div-1, DNA polymerase alpha subunit B, Caenorhabditis elegans

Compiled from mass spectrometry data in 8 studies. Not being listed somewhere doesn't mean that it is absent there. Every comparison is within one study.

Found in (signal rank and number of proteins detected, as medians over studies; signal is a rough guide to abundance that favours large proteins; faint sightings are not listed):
young adult | #1800 of 5400 (1 study)
embryo | #1100 of 1900 (1 study)
whole organism | #2800 of 5200 (2 studies, 2600 to 3100)
whole body | #3100 of 5700 (2 studies, 2900 to 3300)
whole animal | #3500 of 6000 (1 study)

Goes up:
insoluble protein aggregates from Caenorhabditis elegans; day 6 vs day 0, wild type: 2× (n=3)

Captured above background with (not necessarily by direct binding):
streptavidin pull-downs from Caenorhabditis elegans worms; UFD-3 TurboID pull-down vs no TurboID control: 11× (n=3)